Caenorhabditis elegans pinn-4 (Peptidyl-prolyl cis-trans isomerase) [Q9NAF9]

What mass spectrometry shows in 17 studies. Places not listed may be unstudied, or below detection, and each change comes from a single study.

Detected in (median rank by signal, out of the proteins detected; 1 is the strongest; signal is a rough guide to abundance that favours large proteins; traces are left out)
* whole body: no. 1700 of 5100 (4 studies, 1200 to 1900)
* whole organism: no. 1700 of 4100 (4 studies, 1700 to 1900)
* gonad: no. 1400 of 2500 (1 study)
* adult worm: no. 1300 of 2100 (1 study)
* whole animal: no. 2100 of 5000 (3 studies, 1900 to 2300)
* larva: no. 2200 of 3300 (1 study)
* young adult: no. 3000 of 5200 (2 studies, 2800 to 3100)

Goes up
* adult day 10 vs adult day 1 — single whole adult Caenorhabditis elegans worms — 3.4x (n=10)
* adult day 10 vs adult day 5 — single whole adult Caenorhabditis elegans worms — 4x (n=10)
* added Hsp17 vs no added chaperone — soluble fraction of lysate from non-synchronized hsp-17 deletion Caenorhabditis elegans heated at 37 °C — 1.6x (n=4)
* added Sip1 vs no added chaperone — soluble fraction of lysate from non-synchronized hsp-17 deletion Caenorhabditis elegans heated at 37 °C — 1.8x (n=4)
* tif-1A RNAi vs control RNAi at adult day 12 — whole adult Caenorhabditis elegans worms fed E. coli HT115 — 2.2x (n=5)

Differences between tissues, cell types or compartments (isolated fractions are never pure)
* gonad vs intestine, single-worm tissue — Caenorhabditis elegans — 2.8x higher (n=6)
* gonad vs intestine, tissue pooled from five worms — Caenorhabditis elegans — 2.9x higher (n=4)